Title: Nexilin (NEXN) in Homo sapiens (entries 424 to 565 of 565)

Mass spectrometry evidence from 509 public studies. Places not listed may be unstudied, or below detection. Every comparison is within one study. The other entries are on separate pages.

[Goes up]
- aging vs control, in human WI-38 fibroblast cells: 2.3-fold

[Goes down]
- gemcitabine plus JNK-IN-8 vs gemcitabine alone, in human A375 melanoma cells: 1.7-fold (n=3)
- adrenocortical tumour vs normal adrenal tissue, in adrenal gland tissue from children: 3.7-fold (n=32)
- SARS-CoV-2 infection vs mock, in primary human brain astrocytes cultured from healthy cortical tissue: 1.5-fold (n=3)
- HIV-1 and SARS-CoV-2 co-infection vs mock, in primary human brain astrocytes cultured from healthy cortical tissue: 1.5-fold (n=3)
- 7 days storage vs immediate processing, citrate tube, in large extracellular vesicles isolated from blood plasma of healthy adults: 25-fold (n=3)
- 14 days of differentiation (PBS) vs undifferentiated, in human neural stem cells differentiated in culture for 14 days vs human neural stem cells in culture: 2.4-fold (n=3)
- MG132 vs DMSO in complete medium, in human HEK293T cells: 1.6-fold (n=4)
- simvastatin (25 µM, 48 h) vs vehicle control, in human HepG2 cells: quantified only in control (n=3, technical repeats)
- HCMV infection (48 h) vs mock, in wild-type cells, in human HFF-1 foreskin fibroblasts: 1.5-fold (n=4)
- HCMV infection (72 h) vs mock, in wild-type cells, in human HFF-1 foreskin fibroblasts: 1.9-fold (n=4)
- HCMV infection (48 h) vs mock, in ZAP knockout cells, in human HFF-1 foreskin fibroblasts: 1.6-fold (n=4)
- HCMV infection (72 h) vs mock, in ZAP knockout cells, in human HFF-1 foreskin fibroblasts: 1.7-fold (n=4)
- day 7 of neuronal induction vs undifferentiated iPSCs, in human iPSC-derived cells carrying doxycycline-inducible NGN2, cultured feeder-free: quantified only in iPSC (n=3)
- day 14 of neuronal induction vs undifferentiated iPSCs, in human iPSC-derived cells carrying doxycycline-inducible NGN2, cultured feeder-free: 5.9-fold (n=3)
- aneurysm tissue without thrombus vs control aorta, in infrarenal abdominal aorta tissue from human adults: 11-fold (n=5)
- day 4 of differentiation vs day 0 iPSCs, in human Ff-I01 iPSCs differentiated into hepatocyte-like cells in 2D culture: 1.9-fold (n=2)
- pitavastatin (24 h) vs DMSO, in BRAF-inhibitor resistant cells, in human K029A melanoma cells: 1.5-fold (n=3)
- 50 µM forskolin (24 h) vs ethanol solvent control, in human KGN granulosa tumor cells: 1.9-fold (n=3)
- hepatocellular carcinoma vs intrahepatic cholangiocarcinoma on normal liver, in fresh-frozen tumour tissue from patients with liver or bile duct cancers: 11-fold (n=6)
- lung adenocarcinoma vs matched adjacent normal lung, in surgically resected lung tissue from lung adenocarcinoma patients: 2.3-fold (n=22)
- lung tumor vs normal tumor-adjacent tissue, in lung tissue of non-small cell lung cancer patients: 1.6-fold (n=25)
- large cell neuroendocrine carcinoma vs adenocarcinoma, in early-stage non-small cell lung cancer tumours: 1.3-fold (n=10)
- TGF-β1 vs untreated, in human LX-2 hepatic stellate cell line lysates: 1.7-fold (n=6)
- CD44 siRNA knockdown vs control, in human MDA-MB-231 breast cancer cells: 1.3-fold (n=3)
- SETDB1 knockdown vs control siRNA, both with TGFb1, in conditioned medium of immortalized Duchenne muscular dystrophy human myotubes: 2-fold (n=3)
- wheldone (1 µM, 24 h) vs DMSO, in human OVCAR3 ovarian cancer cells: 1.7-fold (n=3)
- day 59 duct-like organoids vs day 13 pancreatic progenitors, in pancreatic cells differentiated in vitro from human embryonic stem cell line HUES8: 2.1-fold (n=3)
- rosiglitazone vs DMSO (8 days), in in vitro differentiated human SGBS adipocytes: 1.6-fold (n=3)
- 10 µM TBBPS vs DMSO (8 days), in in vitro differentiated human SGBS adipocytes: 1.6-fold (n=4)
- differentiated vs undifferentiated, wild type, in human SH-SY5Y neuroblastoma cells: quantified only in Undiff WT (n=3)
- 2 days after wounding vs 1 day after wounding, in full-thickness skin biopsies from leg wounds of healthy older adults: 1.3-fold (n=14)
- 7 days after wounding vs 1 day after wounding, in full-thickness skin biopsies from leg wounds of healthy older adults: 1.8-fold (n=14)
- GPX1 shRNA knockdown vs non-targeting control shRNA, in human T-5H-FC#1 myxoid liposarcoma model cells transduced with lentiviral shRNA, grown as adherent monolayer cultures: 2.3-fold (n=3)
- 10 µM L41 (72 h) vs untreated, in human U251 glioblastoma cells: 1.9-fold (n=3)

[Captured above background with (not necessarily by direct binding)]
- V5-CT45 pull-down vs V5 alone, in anti-V5 pull-downs from human COV318 ovarian cancer cells: 3.3-fold (n=3)
- guanidine-extracted ECM-enriched fraction vs tissue lysis buffer soluble fraction, in engineered vascular tissues (fibrin-based 3D hydrogels) from primary human aortic smooth muscle cells, deglycosylated: 10-fold (n=7)
- MAGOH-Δ37 pull-down vs anti-FLAG control, in anti-FLAG pull-downs from human HEK-293 cells: 2.3-fold (n=3)
- induced MC089-FLAG pull-down vs empty vector pull-down, in anti-FLAG pull-downs from human HEK293T cells: 2.4-fold (n=4)
- MCP-BEL1-VP16x2 pull-down vs unfused MCP pull-down, in anti-FLAG pull-downs from human HEK293T cells expressing dCas9 and a CXCR4-targeting gRNA: quantified only in BEL1-VP16x2 (n=4)
- MCP-VP16x2-BEL1 pull-down vs unfused MCP pull-down, in anti-FLAG pull-downs from human HEK293T cells expressing dCas9 and a CXCR4-targeting gRNA: quantified only in VP16x2-BEL1 (n=4)
- MCP-VIRF2-ICP4-11-MLLx3 pull-down vs unfused MCP pull-down, in anti-FLAG pull-downs from human HEK293T cells expressing dCas9 and a CXCR4-targeting gRNA: quantified only in VIRF2-ICP4-MLLx3 (n=4)
- anti-AAK1 IP from wild-type vs AAK1 knockout cells, in anti-AAK1 immunoprecipitates from human hTERT RPE1 cells: 20-fold (n=4)
- anti-MPO pull-down after 1 ug/ml MPO for 8 h vs anti-MPO pull-down from untreated cells, in anti-MPO immunoprecipitates from nuclei of human umbilical vein endothelial cells (HUVEC): quantified only in MPO 8 h (n=3)
- CDK5RAP2 pull-down vs no-antibody control, both nocodazole-treated, in centrosome-bait immunoprecipitates from iPSC-derived human neural stem cells (day 15): quantified only in CDK5RAP2 nocodazole (n=4)
- IFNAR2-TurboID vs Lyn11-GFP-TurboID, no IFN-α2, in streptavidin pull-downs of biotinylated proteins from human MRC-5/hTERT lung fibroblasts expressing TurboID fusions: quantified only in IFNAR2 0 min (n=3)
- IFNAR2-TurboID vs Lyn11-GFP-TurboID, both with IFN-α2 for 20 min, in streptavidin pull-downs of biotinylated proteins from human MRC-5/hTERT lung fibroblasts expressing TurboID fusions: quantified only in IFNAR2 20 min (n=3)
- IFNAR2-TurboID vs Lyn11-GFP-TurboID, both with IFN-α2 for 60 min, in streptavidin pull-downs of biotinylated proteins from human MRC-5/hTERT lung fibroblasts expressing TurboID fusions: quantified only in IFNAR2 60 min (n=3)
- MFN2 pull-down vs IgG control pull-down, in wild-type cells, in anti-MFN2 immunoprecipitations from human MShef11 embryonic stem cells vs anti-IgG control immunoprecipitations from human MShef11 embryonic stem cells: 2.7-fold (n=3)
- TurboID-RPA2 with blue light vs TurboID-mCherry-Cry2 with blue light, in streptavidin pull-downs of biotinylated proteins from human U-2 OS cells expressing TurboID-RPA2-mCherry-Cry2 vs streptavidin pull-downs of biotinylated proteins from human U-2 OS cells expressing TurboID-mCherry-Cry2: 8.5-fold (n=6, technical repeats)
- TurboID-RPA2 dark vs TurboID-mCherry-Cry2 control, in streptavidin pull-downs of biotinylated proteins from human U-2 OS cells expressing TurboID-RPA2-mCherry-Cry2 vs streptavidin pull-downs of biotinylated proteins from human U-2 OS cells expressing TurboID-mCherry-Cry2: 3-fold (n=6, technical repeats)
- ZNF436-TurboID pull-down vs GFP control pull-down, both with biotin, in streptavidin pull-downs from human embryonic stem cell-derived ventricular cardiomyocytes: quantified only in ZNF436 bait (n=2)

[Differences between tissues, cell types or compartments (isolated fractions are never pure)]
- late vs early endosomes, infected without amphotericin B, in Homo sapiens A549 cells: 2.3-fold lower (n=3)
- anion exchange early peak vs protein extract, in guanidine-HCl extracts of thoracic aortic aneurysm tissue from patients: 12-fold higher (n=3)
- anion exchange late peak vs early peak, in guanidine-HCl extracts of thoracic aortic aneurysm tissue from patients: 9.6-fold lower (n=3)
- heparin cation exchange peak vs protein extract, in guanidine-HCl extracts of thoracic aortic aneurysm tissue from patients: 11-fold lower (n=4)
- CAF secretome vs colorectal cancer cell secretome, in Homo sapiens culture medium: 5-fold higher (n=9)
- cancer-associated fibroblasts vs cancer cell lines, in Homo sapiens: 11-fold higher (n=3)
- fibroblasts vs embryonic stem cells, in Homo sapiens: 2.1-fold higher (n=3)
- fibroblastic foci vs IPF alveoli, in laser-capture microdissected formalin-fixed lung tissue from humans: 14-fold higher (n=12)
- fibroblasts vs iPSCs, in Homo sapiens: 7.9-fold higher (n=3)
- foreskin fibroblasts vs H9 embryonic stem cells, in Homo sapiens: 3.8-fold higher (n=3)
- foreskin fibroblasts vs HS980 embryonic stem cells, in Homo sapiens: 4.6-fold higher (n=3)
- nuclear vs cytoplasmic fraction, mock-infected, in Homo sapiens foreskin fibroblasts: 49-fold higher (n=3)
- HBMEC/ciB vs hCMEC/D3 plasma membrane, in Homo sapiens plasma membrane: 9.9-fold lower (n=3)
- immortalized HCMEC/D3 cells vs primary HBMVEC, in Homo sapiens: 3.9-fold higher (n=3)
- microsomes vs cell lysate, in human HEK293T cells expressing cleavable epitope-tagged REEP5: 2.9-fold higher (n=3)
- microsomes vs cell lysate, in human HEK293T cells expressing cleavable epitope-tagged SEC61b: 2.1-fold higher (n=3)
- hepatic stellate cells vs hepatocytes, in Homo sapiens: quantified only in Stellate cells (n=3)
- HepG2 cells vs PH5CH hepatocytes, in Homo sapiens: 21-fold lower (n=3)
- KURAMOCHI vs OVSAHO cells, in Homo sapiens: quantified only in KURAMOCHI (n=6)
- KURAMOCHI vs NIHOVCAR3 cells, in Homo sapiens: 5.4-fold higher (n=6)
- KURAMOCHI vs CAOV3 cells, in Homo sapiens: 3.5-fold higher (n=6)
- nucleus vs whole cell input, in human neural stem cells: 2.3-fold higher (n=4)
- nucleus vs cytosol, in human neural stem cells: 2.1-fold higher (n=4)
- stroma vs tumor epithelium, in Homo sapiens: 10-fold higher (n=15)
- fibroblast-like synoviocytes vs mesenchymal stromal cells, in Homo sapiens: 1.6-fold lower (n=5)
- whole adipose tissue vs stromal vascular fraction, in Homo sapiens: 1.6-fold higher (n=7)

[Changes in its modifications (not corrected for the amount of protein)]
- K220 acetylation (Q0ZGT2): HDAC3 knockout with catalytically inactive HDAC3 vs wild type, in human HAP1 cells: 1.9-fold higher (n=3)
- K536 ubiquitylation (GlyGly on lysine) (Q0ZGT2): atrial fibrillation vs sinus rhythm, in left atrial appendage tissue of patients undergoing cardiac valve surgery: 1.5-fold lower (n=3)
- S160 phosphorylation (Q0ZGT2): CT45 siRNA vs control siRNA, carboplatin, in human 59M ovarian cancer cells: 2-fold higher (n=4)
- S160 phosphorylation (Q0ZGT2): CRP-XL (10 µg/ml, 5 min) vs resting, in washed blood platelets from healthy adult volunteers: 1.3-fold lower (n=5)
- S160 phosphorylation (Q0ZGT2): vvDD-IL2 vaccinia virus infection vs mock, in human PANC-1 pancreatic carcinoma cells: 1.4-fold higher (n=4)
- S160 phosphorylation (Q0ZGT2): okadaic acid vs untreated, in human retinal pigment epithelial cells: 2.8-fold lower (n=3)
- S160 phosphorylation (Q0ZGT2): 2 µM rosiglitazone vs solvent control, in differentiated human SGBS adipocytes at day 12: 2.6-fold lower (n=4)
- S160 phosphorylation (Q0ZGT2): 8 days vs 0 min of differentiation, in human pluripotent stem cells differentiating into cerebral organoids: 1.4-fold higher (n=4)
- S162 phosphorylation (Q0ZGT2): CT45 siRNA vs control siRNA, carboplatin, in human 59M ovarian cancer cells: 1.9-fold higher (n=4)
- S162 phosphorylation (Q0ZGT2): okadaic acid vs untreated, in human retinal pigment epithelial cells: 3.1-fold lower (n=3)
- S162 phosphorylation (Q0ZGT2): 2 µM rosiglitazone vs solvent control, in differentiated human SGBS adipocytes at day 12: 4.2-fold lower (n=4)
- S162 phosphorylation (Q0ZGT2): differentiated adipocytes (solvent) vs preadipocytes, in differentiated human SGBS adipocytes at day 12 vs human SGBS preadipocytes: 2-fold higher (n=4)
- S218 phosphorylation (Q0ZGT2): CRP-XL (10 µg/ml, 5 min) vs resting, in washed blood platelets from healthy adult volunteers: 3.9-fold higher (n=5)
- S218 phosphorylation (Q0ZGT2): advanced heart failure vs non-failing control, in left ventricle myocardium of adult humans: 3.6-fold lower (n=8)
- S218 phosphorylation (Q0ZGT2): 10% serum (10 min) vs untreated, in human ML-1 cells: 2.3-fold higher (n=4)
- S226 phosphorylation (Q0ZGT2): USP7 inhibitor (2 h) vs untreated, in human retinal pigment epithelial cells: 1.5-fold lower (n=3)
- S226 phosphorylation (Q0ZGT2): okadaic acid vs untreated, in human retinal pigment epithelial cells: 1.8-fold higher (n=3)
- S226 phosphorylation (Q0ZGT2): DYRK1A(WT)-SFB overexpression vs parental, in human RPE-1 retinal pigment epithelial cells: 2.2-fold higher (n=4)
- S226 phosphorylation (Q0ZGT2): kinase-dead DYRK1A(K188R)-SFB vs wild-type DYRK1A-SFB overexpression, in human RPE-1 retinal pigment epithelial cells: 2.2-fold lower (n=4)
- S243 phosphorylation (Q0ZGT2): advanced heart failure vs non-failing control, in left ventricle myocardium of adult humans: 1.9-fold higher (n=8)
- S243 phosphorylation (Q0ZGT2): calcium ionophore-derived EVs (30 min) vs PBS, in human HMEC-1 microvascular endothelial cells: 1.9-fold lower (n=3)
- S243 phosphorylation (Q0ZGT2): cisplatin for 24 h vs untreated, V5 control cells, in human OVCAR5 ovarian cancer cells: 2.4-fold lower (n=4)
- S243 phosphorylation (Q0ZGT2): cisplatin for 24 h vs untreated, V5-CT45 cells, in human OVCAR5 ovarian cancer cells: 3.6-fold lower (n=4)
- S243 phosphorylation (Q0ZGT2): brigatinib (2.5 µM, 24 h) vs untreated, in human OVCAR-8 ovarian cancer cells: 1.6-fold higher (n=3)
- S243 phosphorylation (Q0ZGT2): okadaic acid vs untreated, in human retinal pigment epithelial cells: 1.4-fold lower (n=3)
- S243 phosphorylation (Q0ZGT2): DYRK1B-SFB overexpression (doxycycline, 36 h) vs DYRK1B control line, in human RPE1 epithelial cells: 1.9-fold lower (n=2)
- S243 phosphorylation (Q0ZGT2): 2 µM rosiglitazone vs solvent control, in differentiated human SGBS adipocytes at day 12: 4.7-fold lower (n=4)
- S243 phosphorylation (Q0ZGT2): differentiated adipocytes (solvent) vs preadipocytes, in differentiated human SGBS adipocytes at day 12 vs human SGBS preadipocytes: 4.2-fold higher (n=4)
- S357 phosphorylation (Q0ZGT2): advanced heart failure vs non-failing control, in left ventricle myocardium of adult humans: 2-fold higher (n=8)
- S357 phosphorylation (Q0ZGT2): vvDD-IL2 vaccinia virus infection vs mock, in human PANC-1 pancreatic carcinoma cells: 1.4-fold higher (n=4)
- S357 phosphorylation (Q0ZGT2): DYRK1A(WT)-SFB overexpression vs parental, in human RPE-1 retinal pigment epithelial cells: 1.4-fold higher (n=4)
- S357 phosphorylation (Q0ZGT2): kinase-dead DYRK1A(K188R)-SFB vs wild-type DYRK1A-SFB overexpression, in human RPE-1 retinal pigment epithelial cells: 1.6-fold lower (n=4)
- S357 phosphorylation (Q0ZGT2): 2 µM rosiglitazone vs solvent control, in differentiated human SGBS adipocytes at day 12: 2.5-fold lower (n=4)
- S365 phosphorylation (Q0ZGT2): CRP-XL (10 µg/ml, 5 min) vs resting, in washed blood platelets from healthy adult volunteers: 1.4-fold lower (n=5)
- S365 phosphorylation (Q0ZGT2): osimertinib-resistant AZR3 vs sensitive parental, both treated with 50 nM osimertinib for 1 h, in human H1975 lung adenocarcinoma cells: 1.9-fold higher (n=3)
- S365 phosphorylation (Q0ZGT2): monkeypox virus infection (12 h) vs mock, in human foreskin fibroblast HFF-1 cells: 1.9-fold lower (n=5)
- S365 phosphorylation (Q0ZGT2): monkeypox virus infection (24 h) vs mock, in human foreskin fibroblast HFF-1 cells: 1.7-fold lower (n=5)
- S365 phosphorylation (Q0ZGT2): vvDD-IL2 vaccinia virus infection vs mock, in human PANC-1 pancreatic carcinoma cells: 1.4-fold lower (n=4)
- S365 phosphorylation (Q0ZGT2): okadaic acid vs untreated, in human retinal pigment epithelial cells: 1.3-fold lower (n=3)
- S365 phosphorylation (Q0ZGT2): 2 µM rosiglitazone vs solvent control, in differentiated human SGBS adipocytes at day 12: 1.9-fold lower (n=4)
- S428 phosphorylation (Q0ZGT2): CRP-XL (10 µg/ml, 5 min) vs resting, in washed blood platelets from healthy adult volunteers: 2-fold higher (n=5)
- S442 phosphorylation (Q0ZGT2): CRP-XL (10 µg/ml, 5 min) vs resting, in washed blood platelets from healthy adult volunteers: 6.4-fold higher (n=5)
- S564 phosphorylation (Q0ZGT2): monkeypox virus infection (24 h) vs mock, in human foreskin fibroblast HFF-1 cells: quantified only in mock 24 h (n=5)
- S564 phosphorylation (Q0ZGT2): DYRK1A(WT)-SFB overexpression vs parental, in human RPE-1 retinal pigment epithelial cells: 1.9-fold higher (n=4)
- S564 phosphorylation (Q0ZGT2): kinase-dead DYRK1A(K188R)-SFB vs wild-type DYRK1A-SFB overexpression, in human RPE-1 retinal pigment epithelial cells: 2.2-fold lower (n=4)
- S569 phosphorylation (Q0ZGT2): monkeypox virus infection (24 h) vs mock, in human foreskin fibroblast HFF-1 cells: quantified only in mock 24 h (n=5)
- S80 phosphorylation (Q0ZGT2): mavacamten vs DMSO control, in human cardiac organoids derived from pluripotent stem cells in culture: 12-fold lower (n=4)
- S80 phosphorylation (Q0ZGT2): nifedipine vs DMSO control, in human cardiac organoids derived from pluripotent stem cells in culture: 7.5-fold lower (n=4)
- S80 phosphorylation (Q0ZGT2): osimertinib-resistant AZR3 vs sensitive parental, both treated with 50 nM osimertinib for 1 h, in human H1975 lung adenocarcinoma cells: 2-fold higher (n=3)
- S80 phosphorylation (Q0ZGT2): cisplatin for 24 h vs untreated, V5 control cells, in human OVCAR5 ovarian cancer cells: 1.8-fold lower (n=4)
- S80 phosphorylation (Q0ZGT2): cisplatin for 24 h vs untreated, V5-CT45 cells, in human OVCAR5 ovarian cancer cells: 2.4-fold lower (n=4)
- S80 phosphorylation (Q0ZGT2): brigatinib (2.5 µM, 24 h) vs untreated, in human OVCAR-8 ovarian cancer cells: 1.4-fold higher (n=3)
- S80 phosphorylation (Q0ZGT2): okadaic acid vs untreated, in human retinal pigment epithelial cells: 1.4-fold lower (n=3)
- S80 phosphorylation (Q0ZGT2): 2 µM rosiglitazone vs solvent control, in differentiated human SGBS adipocytes at day 12: 3.5-fold lower (n=4)
- S80 phosphorylation (Q0ZGT2): 8 days vs 0 min of differentiation, in human pluripotent stem cells differentiating into cerebral organoids: 1.5-fold higher (n=4)
- S80 phosphorylation (Q0ZGT2): 10 µM L41 (72 h) vs untreated, in human U251 glioblastoma cells: 2-fold lower (n=4)
- T156 phosphorylation (Q0ZGT2): CT45 siRNA vs control siRNA, carboplatin, in human 59M ovarian cancer cells: 3.6-fold higher (n=4)
- T158 phosphorylation (Q0ZGT2): CT45 siRNA vs control siRNA, carboplatin, in human 59M ovarian cancer cells: 5.6-fold higher (n=4)
- T158 phosphorylation (Q0ZGT2): CRP-XL (10 µg/ml, 5 min) vs resting, in washed blood platelets from healthy adult volunteers: 1.4-fold lower (n=5)
- T158 phosphorylation (Q0ZGT2): differentiated adipocytes (solvent) vs preadipocytes, in differentiated human SGBS adipocytes at day 12 vs human SGBS preadipocytes: 3-fold higher (n=4)
- T172 phosphorylation (Q0ZGT2): CRP-XL (10 µg/ml, 5 min) vs resting, in washed blood platelets from healthy adult volunteers: 1.4-fold lower (n=5)
- T370 phosphorylation (Q0ZGT2): CRP-XL (10 µg/ml, 5 min) vs resting, in washed blood platelets from healthy adult volunteers: 1.4-fold lower (n=5)
- T370 phosphorylation (Q0ZGT2): okadaic acid vs untreated, in human retinal pigment epithelial cells: 1.4-fold lower (n=3)
- Y204 phosphorylation (Q0ZGT2): CRP-XL (10 µg/ml, 5 min) vs resting, in washed blood platelets from healthy adult volunteers: 7.9-fold higher (n=5)